**waaJ, Lipopolysaccharide 1,2-glucosyltransferase, Escherichia coli [P27129]**

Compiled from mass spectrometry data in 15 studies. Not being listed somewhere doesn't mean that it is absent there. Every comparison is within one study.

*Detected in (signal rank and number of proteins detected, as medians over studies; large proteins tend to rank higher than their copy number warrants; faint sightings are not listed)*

cultured cells (Escherichia coli with Escherichia virus T7): rank 800 of 2700 (1 study)
biofilm: rank 1200 of 2400 (1 study)
cultured cells: rank 1300 of 2400 (9 studies, middle half 1000 to 1500)

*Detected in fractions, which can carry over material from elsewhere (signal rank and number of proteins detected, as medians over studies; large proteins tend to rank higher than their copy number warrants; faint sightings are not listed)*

cultured cells, membrane vesicles, gradient fraction 4: rank 170 of 2000 (1 study)
cultured cells, membrane vesicles, gradient fraction 3: rank 170 of 1600 (1 study)
cultured cells, membrane vesicles, gradient fraction 5: rank 200 of 2000 (1 study)
cultured cells, membrane vesicles, gradient fraction 2: rank 150 of 760 (1 study)
cultured cells, membrane vesicles, gradient fraction 6: rank 280 of 2000 (1 study)
cultured cells, membranes: rank 330 of 2000 (1 study)
cultured cells, membrane vesicles, gradient fraction 7: rank 380 of 2000 (1 study)
cultured cells, membrane vesicles, gradient fraction 11: rank 450 of 1900 (1 study)
cultured cells, membrane vesicles, gradient fraction 8: rank 580 of 2000 (1 study)

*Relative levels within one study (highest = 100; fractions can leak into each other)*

fractions of cultured cells: membrane vesicles, gradient fraction 4 100, membrane vesicles, gradient fraction 3 89, membrane vesicles, gradient fraction 5 80, membrane vesicles, gradient fraction 2 63, down to membrane vesicles 23

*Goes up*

90 min outgrowth vs stationary phase (0 min) — Escherichia coli K-12 cells growing in LB — 4.3× (n=2)
hfq deletion vs wild type — Escherichia coli K-12 MG1655 cells grown in Gutnick minimal medium and nitrogen-starved for 24 h — 1.4× (n=3)
5x rnpA49 amplification vs rnpA49 parent, both at 30 C — Escherichia coli K-12 MG1655 cultures — 1.4× (n=2)

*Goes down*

editing-deficient IleRS vs wild-type IleRS, both with clpB deletion and valine added — Escherichia coli K-12 cells — 2.6× (n=4)
editing-deficient IleRS vs wild-type IleRS, both with clpB deletion and norvaline added — Escherichia coli K-12 cells — 2.3× (n=4)
valine added vs no addition, editing-deficient IleRS with clpB deletion — Escherichia coli K-12 cells — 2.4× (n=4)
norvaline added vs no addition, editing-deficient IleRS with clpB deletion — Escherichia coli K-12 cells — 2.8× (n=4); this study has 2 more such comparisons
tolC ybjP double deletion vs wild type, exponential phase — Escherichia coli BW25113 cells grown in Mueller Hinton broth, exponential phase — 1.6× (n=3)

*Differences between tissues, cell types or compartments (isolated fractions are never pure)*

Tris/Triton X-100-soluble fraction vs Tris-soluble fraction — Escherichia coli K-12 MG1655 cells grown in LB to early stationary phase — quantified only in Triton-soluble (n=3)
Tris/SDS-soluble fraction vs Tris-soluble fraction — Escherichia coli K-12 MG1655 cells grown in LB to early stationary phase — quantified only in SDS-soluble (n=3)